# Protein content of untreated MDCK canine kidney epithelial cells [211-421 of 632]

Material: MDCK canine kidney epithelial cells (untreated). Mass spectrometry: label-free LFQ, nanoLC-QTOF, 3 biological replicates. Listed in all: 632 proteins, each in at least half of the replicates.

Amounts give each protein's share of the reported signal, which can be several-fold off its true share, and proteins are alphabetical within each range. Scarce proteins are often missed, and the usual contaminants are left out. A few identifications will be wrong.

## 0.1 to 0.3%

| Symbol | Description | Matched species |
| --- | --- | --- |
| ACLY | ATP-citrate synthase | Bos taurus |
| CAPG | Macrophage-capping protein | Bos taurus |
| Ddx17 | Probable ATP-dependent RNA helicase DDX17 | Homo sapiens |
| DYNC1H1 | Cytoplasmic dynein 1 heavy chain 1 | Homo sapiens |
| ERH | Enhancer of rudimentary homolog | Bos taurus |
| GARS1 | Glycine--tRNA ligase | Homo sapiens |
| HSPH1 | Heat shock protein 105 kDa | Bos taurus |
| Ilf3 | Interleukin enhancer-binding factor 3 | Homo sapiens |
| Pdia6 | Protein disulfide-isomerase A6 | Mus musculus |
| RPL21 | Large ribosomal subunit protein eL21 | Homo sapiens |
| RPL3 | Large ribosomal subunit protein uL3 | Bos taurus |
| RPL36 | Large ribosomal subunit protein eL36 | Bos taurus |
| Rps17 | Small ribosomal subunit protein eS17 | Bos taurus |
| RPS26 | Small ribosomal subunit protein eS26 | Bos taurus |
| Slc25a3 | Solute carrier family 25 member 3 | Bos taurus |
| SND1 | Staphylococcal nuclease domain-containing protein 1 | Bos taurus |
| TPT1 | Translationally-controlled tumor protein | Bos taurus |
| UBE2N | Ubiquitin-conjugating enzyme E2 N | Bos taurus |

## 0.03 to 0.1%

| Symbol | Protein name | Matched species |
| --- | --- | --- |
| Abce1 | ATP-binding cassette sub-family E member 1 | Homo sapiens |
| Actn1 | Alpha-actinin-1 | Bos taurus |
| Actr2 | Actin-related protein 2 | Bos taurus |
| Ak2 | Adenylate kinase 2, mitochondrial | Bos taurus |
| AKR1A1 | Aldo-keto reductase family 1 member A1 | Homo sapiens |
| ALDH18A1 | Delta-1-pyrroline-5-carboxylate synthase | Homo sapiens |
| Alyref | THO complex subunit 4 | Bos taurus |
| ANXA4 | Annexin A4 | Bos taurus |
| ANXA5 | Annexin A5 | Bos taurus |
| Arcn1 | Coatomer subunit delta | Homo sapiens |
| ARF3/ARF1 | ADP-ribosylation factor 3 | Bos taurus |
| ARPC4 | Actin-related protein 2/3 complex subunit 4 | Bos taurus |
| Atic | Bifunctional purine biosynthesis protein ATIC | Mus musculus |
| ATP5PO | ATP synthase peripheral stalk subunit OSCP, mitochondrial | Homo sapiens |
| BANF1 | Barrier-to-autointegration factor | Homo sapiens |
| CA2 | Carbonic anhydrase 2 | Homo sapiens |
| Calr | Calreticulin | Homo sapiens |
| CALU | Calumenin | Bos taurus |
| CAP1 | Adenylyl cyclase-associated protein 1 | Bos taurus |
| CAPRIN1 | Caprin-1 | Bos taurus |
| Capzb | F-actin-capping protein subunit beta | Bos taurus |
| CAV1 | Caveolin-1 | Canis lupus |
| CBX3 | Chromobox protein homolog 3 | Homo sapiens |
| CCN1 | CCN family member 1 | Homo sapiens |
| Ccn1 | CCN family member 1 | Mus musculus |
| CDC37 | Hsp90 co-chaperone Cdc37 | Bos taurus |
| Cdc42 | Cell division control protein 42 homolog | Bos taurus |
| CLTA | Clathrin light chain A | Bos taurus |
| CNBP | CCHC-type zinc finger nucleic acid binding protein | Bos taurus |
| Copa | Coatomer subunit alpha | Homo sapiens |
| Copb2 | Coatomer subunit beta' | Bos taurus |
| Cox5a | Cytochrome c oxidase subunit 5A, mitochondrial | Bos taurus |
| CSTB | Cystatin-B | Bos taurus |
| CTNNA1 | Catenin alpha-1 | Bos taurus |
| CTSD | Cathepsin D | Canis lupus |
| DARS1 | Aspartate--tRNA ligase, cytoplasmic | Bos taurus |
| DHX15 | ATP-dependent RNA helicase DHX15 | Homo sapiens |
| Dpysl2 | Dihydropyrimidinase-related protein 2 | Bos taurus |
| DYNLRB1 | Dynein light chain roadblock-type 1 | Bos taurus |
| EEF1B | Elongation factor 1-beta | Bos taurus |
| Eef1d | Elongation factor 1-delta | Homo sapiens |
| Eif1ax/Eif1a | Eukaryotic translation initiation factor 1A, X-chromosomal | Homo sapiens |
| EIF2S2 | Eukaryotic translation initiation factor 2 subunit 2 | Bos taurus |
| EIF2S3 | Eukaryotic translation initiation factor 2 subunit 3 | Bos taurus |
| EIF3A | Eukaryotic translation initiation factor 3 subunit A | Homo sapiens |
| EIF3C | Eukaryotic translation initiation factor 3 subunit C | Bos taurus |
| EIF3D | Eukaryotic translation initiation factor 3 subunit D | Bos taurus |
| Eif3e | Eukaryotic translation initiation factor 3 subunit E | Bos taurus |
| EIF3I | Eukaryotic translation initiation factor 3 subunit I | Bos taurus |
| EIF4G1 | Eukaryotic translation initiation factor 4 gamma 1 | Homo sapiens |
| EIF6 | Eukaryotic translation initiation factor 6 | Bos taurus |
| ELAVL1 | ELAV-like protein 1 | Homo sapiens |
| EML4 | Echinoderm microtubule-associated protein-like 4 | Homo sapiens |
| ETFA | Electron transfer flavoprotein subunit alpha, mitochondrial | Bos taurus |
| ETFA | Electron transfer flavoprotein subunit alpha, mitochondrial | Homo sapiens |
| Ewsr1 | RNA-binding protein EWS | Homo sapiens |
| EZR | Ezrin | Bos taurus |
| FASN | Fatty acid synthase | Homo sapiens |
| FKBP1A | Peptidyl-prolyl cis-trans isomerase FKBP1A | Homo sapiens |
| Fkbp3 | Peptidyl-prolyl cis-trans isomerase FKBP3 | Bos taurus |
| FKBP4 | Peptidyl-prolyl cis-trans isomerase FKBP4 | Homo sapiens |
| Fubp1 | Far upstream element-binding protein 1 | Homo sapiens |
| FUS | RNA-binding protein FUS | Bos taurus |
| G3BP1 | Ras GTPase-activating protein-binding protein 1 | Bos taurus |
| G6pdx | Glucose-6-phosphate 1-dehydrogenase X | Homo sapiens |
| Gnb1 | Guanine nucleotide-binding protein G(I)/G(S)/G(T) subunit beta-1 | Bos taurus |
| GOT2 | Aspartate aminotransferase, mitochondrial | Bos taurus |
| GSN | Gelsolin | Bos taurus |
| GSTP1 | Glutathione S-transferase P | Bos taurus |
| H2B-VIII/H2B-V/H2B-I/… | Histone H2B 8 | Gallus gallus |
| HADHA | Trifunctional enzyme subunit alpha, mitochondrial | Homo sapiens |
| Hint1 | Adenosine 5'-monophosphoramidase HINT1 | Bos taurus |
| HMGB2 | High mobility group protein B2 | Bos taurus |
| Hnrnpab | Heterogeneous nuclear ribonucleoprotein A/B | Homo sapiens |
| HNRNPF | Heterogeneous nuclear ribonucleoprotein F | Bos taurus |
| Hyou1 | Hypoxia up-regulated protein 1 | Mus musculus |
| IDH3A | Isocitrate dehydrogenase [NAD] subunit alpha, mitochondrial | Homo sapiens |
| Ilf2 | Interleukin enhancer-binding factor 2 | Homo sapiens |
| IMMT | MICOS complex subunit MIC60 | Homo sapiens |
| IMPDH2 | Inosine-5'-monophosphate dehydrogenase 2 | Bos taurus |
| IQGAP1 | Ras GTPase-activating-like protein IQGAP1 | Homo sapiens |
| ITGB1 | Integrin beta-1 | Bos taurus |
| Kars1 | Lysine--tRNA ligase | Cricetulus griseus |
| KHDRBS1 | KH domain-containing, RNA-binding, signal transduction-associated protein 1 | Homo sapiens |
| Kpna2 | Importin subunit alpha-1 | Mus musculus |
| KRT18 | Keratin, type I cytoskeletal 18 | Homo sapiens |
| LRRC59 | Leucine-rich repeat-containing protein 59 | Homo sapiens |
| MAPRE1 | Microtubule-associated protein RP/EB family member 1 | Homo sapiens |
| Mat2a | S-adenosylmethionine synthase isoform type-2 | Bos taurus |
| MATR3 | Matrin-3 | Homo sapiens |
| MSN | Moesin | Bos taurus |
| Mthfd1 | C-1-tetrahydrofolate synthase, cytoplasmic | Mus musculus |
| MTPN | Myotrophin | Bos taurus |
| Naca | Nascent polypeptide-associated complex subunit alpha | Bos taurus |
| Nasp | Nuclear autoantigenic sperm protein | Bos taurus |
| NOP56 | Nucleolar protein 56 | Bos taurus |
| NOP58 | Nucleolar protein 58 | Homo sapiens |
| NUDC | Nuclear migration protein nudC | Bos taurus |
| OAT | Ornithine aminotransferase, mitochondrial | Homo sapiens |
| OAT | Ornithine aminotransferase, mitochondrial | Bos taurus |
| OLA1 | Obg-like ATPase 1 | Bos taurus |
| OSBPL3 | Oxysterol-binding protein-related protein 3 | Homo sapiens |
| P4HB | Protein disulfide-isomerase | Bos taurus |
| PBDC1 | Protein PBDC1 | Homo sapiens |
| PDCD5 | Programmed cell death protein 5 | Bos taurus |
| PDHB | Pyruvate dehydrogenase E1 component subunit beta, mitochondrial | Bos taurus |
| PDIA4 | Protein disulfide-isomerase A4 | Homo sapiens |
| PFDN2 | Prefoldin subunit 2 | Bos taurus |
| PFN1 | Profilin-1 | Bos taurus |
| PHB2 | Prohibitin-2 | Bos taurus |
| Ppa1 | Inorganic pyrophosphatase | Mus musculus |
| PPP1CB/PPP1CC/PPP1CA | Serine/threonine-protein phosphatase PP1-beta catalytic subunit | Bos taurus |
| PRDX6 | Peroxiredoxin-6 | Bos taurus |
| Prmt1 | Protein arginine N-methyltransferase 1 | Homo sapiens |
| PRPF19 | Pre-mRNA-processing factor 19 | Bos taurus |
| PSMA3 | Proteasome subunit alpha type-3 | Bos taurus |
| Psma5 | Proteasome subunit alpha type-5 | Bos taurus |
| PSMB1 | Proteasome subunit beta type-1 | Bos taurus |
| Psmb4 | Proteasome subunit beta type-4 | Bos taurus |
| PSMB6 | Proteasome subunit beta type-6 | Bos taurus |
| Psmb7 | Proteasome subunit beta type-7 | Bos taurus |
| Psmc1 | 26S proteasome regulatory subunit 4 | Homo sapiens |
| PSMC2 | 26S proteasome regulatory subunit 7 | Bos taurus |
| PSMC3 | 26S proteasome regulatory subunit 6A | Homo sapiens |
| PSMC6 | 26S proteasome regulatory subunit 10B | Bos taurus |
| PSMD1 | 26S proteasome non-ATPase regulatory subunit 1 | Homo sapiens |
| PSMD13 | 26S proteasome non-ATPase regulatory subunit 13 | Bos taurus |
| Psmd2 | 26S proteasome non-ATPase regulatory subunit 2 | Bos taurus |
| Psme3 | Proteasome activator complex subunit 3 | Homo sapiens |
| Ptges3 | Prostaglandin E synthase 3 | Bos taurus |
| PTMA | Prothymosin alpha | Homo sapiens |
| RAB11A/RAB11B | Ras-related protein Rab-11A | Canis lupus |
| Rab14 | Ras-related protein Rab-14 | Homo sapiens |
| Rab1A | Ras-related protein Rab-1A | Canis lupus |
| RAB2A | Ras-related protein Rab-2A | Homo sapiens |
| Rab7a | Ras-related protein Rab-7a | Bos taurus |
| Rars1 | Arginine--tRNA ligase, cytoplasmic | Homo sapiens |
| Rbbp4 | Histone-binding protein RBBP4 | Bos taurus |
| Rhoa/Rhoc | Transforming protein RhoA | Bos taurus |
| RIDA | 2-iminobutanoate/2-iminopropanoate deaminase | Bos taurus |
| RPL17 | Large ribosomal subunit protein uL22 | Bos taurus |
| RPL18A | Large ribosomal subunit protein eL20 | Bos taurus |
| RPL26 | Large ribosomal subunit protein uL24 | Bos taurus |
| Rpl27 | Large ribosomal subunit protein eL27 | Bos taurus |
| RPL31 | Large ribosomal subunit protein eL31 | Bos taurus |
| Rpl34 | Large ribosomal subunit protein eL34 | Homo sapiens |
| RPL35 | Large ribosomal subunit protein uL29 | Bos taurus |
| RPL35A | Large ribosomal subunit protein eL33 | Bos taurus |
| RPL9 | Large ribosomal subunit protein uL6 | Bos taurus |
| RPLP1 | Large ribosomal subunit protein P1 | Bos taurus |
| RPN1 | Dolichyl-diphosphooligosaccharide--protein glycosyltransferase subunit 1 | Canis lupus |
| RPN2 | Dolichyl-diphosphooligosaccharide--protein glycosyltransferase subunit 2 | Canis lupus |
| Rps15 | Small ribosomal subunit protein uS19 | Bos taurus |
| RPS24 | Small ribosomal subunit protein eS24 | Bos taurus |
| RPS28 | Small ribosomal subunit protein eS28 | Bos taurus |
| RTCB | RNA-splicing ligase RtcB homolog | Bos taurus |
| Sdha | Succinate dehydrogenase [ubiquinone] flavoprotein subunit, mitochondrial | Mus musculus |
| SEPTIN2 | Septin-2 | Bos taurus |
| Serbp1 | SERPINE1 mRNA-binding protein 1 | Homo sapiens |
| SERPINH1 | Serpin H1 | Bos taurus |
| Set | Protein SET | Homo sapiens |
| SH3BGRL3 | SH3 domain-binding glutamic acid-rich-like protein 3 | Bos taurus |
| Shmt2 | Serine hydroxymethyltransferase, mitochondrial | Bos taurus |
| Snrpb/Snrpn | Small nuclear ribonucleoprotein-associated protein B | Bos taurus |
| Snrpd3 | Small nuclear ribonucleoprotein Sm D3 | Homo sapiens |
| SRI | Sorcin | Homo sapiens |
| Srsf1 | Serine/arginine-rich splicing factor 1 | Bos taurus |
| Srsf2 | Serine/arginine-rich splicing factor 2 | Bos taurus |
| SRSF3 | Serine/arginine-rich splicing factor 3 | Bos taurus |
| Srsf6 | Serine/arginine-rich splicing factor 6 | Bos taurus |
| SSB | Lupus La protein | Bos taurus |
| ST13 | Hsc70-interacting protein | Homo sapiens |
| STMN2 | Stathmin-2 | Homo sapiens |
| Strap | Serine-threonine kinase receptor-associated protein | Bos taurus |
| Suclg1 | Succinate--CoA ligase [ADP/GDP-forming] subunit alpha, mitochondrial | Rattus norvegicus |
| Syncrip | Heterogeneous nuclear ribonucleoprotein Q | Homo sapiens |
| TCP1 | T-complex protein 1 subunit alpha | Homo sapiens |
| Tes | Testin | Bos taurus |
| TMED10 | Transmembrane emp24 domain-containing protein 10 | Bos taurus |
| TMPO | Lamina-associated polypeptide 2, isoforms beta/gamma | Homo sapiens |
| TPM3/TPM1/TPM2 | Tropomyosin alpha-3 chain | Bos taurus |
| TRIM28 | Transcription intermediary factor 1-beta | Homo sapiens |
| TUBB6 | Tubulin beta-6 chain | Bos taurus |
| TUBB8 | Tubulin beta-8 chain | Homo sapiens |
| TWF1 | Twinfilin-1 | Homo sapiens |
| UBA1 | Ubiquitin-like modifier-activating enzyme 1 | Bos taurus |
| UBA2 | SUMO-activating enzyme subunit 2 | Homo sapiens |
| Ube2m | NEDD8-conjugating enzyme Ubc12 | Bos taurus |
| VAPB | Vesicle-associated membrane protein-associated protein B | Bos taurus |
| VASP | Vasodilator-stimulated phosphoprotein | Bos taurus |
| VIM | Vimentin | Bos taurus |
| WDR1 | WD repeat-containing protein 1 | Homo sapiens |
| Ywhag | 14-3-3 protein gamma | Homo sapiens |